## rpl32 (60S ribosomal protein L32) in Ixodes ricinus [A0A0K8RIT2]

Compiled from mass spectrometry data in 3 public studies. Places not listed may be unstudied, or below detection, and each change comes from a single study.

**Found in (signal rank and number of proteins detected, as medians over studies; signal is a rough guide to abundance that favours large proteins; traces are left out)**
midgut	#410 of 820 (3 studies, 320 to 710)

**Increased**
1 day of feeding vs unfed, in midgut of adult female Ixodes ricinus ticks: 3.2× (n=3)
3 days of feeding vs unfed, in midgut of adult female Ixodes ricinus ticks: 4× (n=3)

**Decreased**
fully fed vs unfed, in midgut of Ixodes ricinus nymphs: quantified only in unfed (n=3)